Proteome response of Enterococcus faecalis to elegaphenone compared with DMSO vehicle

Stationary-phase Enterococcus faecalis cultures were treated either with elegaphenone or with the DMSO vehicle, and whole-cell proteomes were compared by label-free quantification. Elegaphenone is a natural-product antibiotic with a native benzophenone scaffold. In Pseudomonas aeruginosa it binds the transcriptional regulator AlgP, but its targets in Gram-positive bacteria are less well defined.

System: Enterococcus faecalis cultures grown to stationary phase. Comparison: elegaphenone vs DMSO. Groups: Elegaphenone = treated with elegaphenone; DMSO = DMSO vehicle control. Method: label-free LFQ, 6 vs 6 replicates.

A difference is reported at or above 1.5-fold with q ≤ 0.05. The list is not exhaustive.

Of 1661 proteins compared, 8 were higher and 3 lower in “Elegaphenone” than in “DMSO”.

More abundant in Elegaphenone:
Gene	Name	Fold change	Same direction in	q
EF_3245	Cell-envelope associated acid phosphatase	3.8x	5/5	0.0005
EF_0746	Penicillin-binding protein, putative	1.8x	5/5	0.009
EF_2593	ABC transporter, ATP-binding/permease protein	1.7x	6/6	0.006
EF_2592	ABC transporter, ATP-binding/permease protein	1.7x	5/5	0.003
EF_1033	6-aminohexanoate-cyclic-dimer hydrolase, putative	1.7x	6/6	0.03
EF_1705	Phosphate-binding protein	1.7x	6/6	0.004
EF_1303	Transcriptional regulator, LysR family	1.6x	6/6	0.002
EF_1590	Protease synthase and sporulation negative regulatory protein pai 1, putative	1.6x	5/5	0.05

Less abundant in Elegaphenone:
Gene	Protein	Fold change	Same direction in	q
kdpB	Potassium-transporting ATPase ATP-binding subunit	3x	5/5	0.0002
EF_0575	Cationic ABC transporter, ATP-binding protein	1.8x	6/6	0.005
EF_2713	Cell wall surface anchor family protein	1.7x	6/6	0.004

The response is small. The largest increase is a cell-envelope associated acid phosphatase, and a phosphate-binding transporter protein also rises, which hints at altered phosphate handling. A subunit of the Kdp potassium-transporting ATPase shows the largest decrease.